Title: copA – Copper-transporting ATPase, Helicobacter pylori

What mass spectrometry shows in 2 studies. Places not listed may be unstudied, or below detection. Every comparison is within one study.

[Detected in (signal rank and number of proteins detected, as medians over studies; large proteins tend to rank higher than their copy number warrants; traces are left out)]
• cultured cells  #570 of 1000 (1 study)

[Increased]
• trypsin shaving vs no trypsin, 10 min, unfixed cells — shaving supernatant of live Helicobacter pylori strain J99 cells — quantified only in trypsin 10 min (n=4)
• trypsin shaving vs no trypsin, 20 min, unfixed cells — shaving supernatant of live Helicobacter pylori strain J99 cells — quantified only in trypsin 20 min (n=4)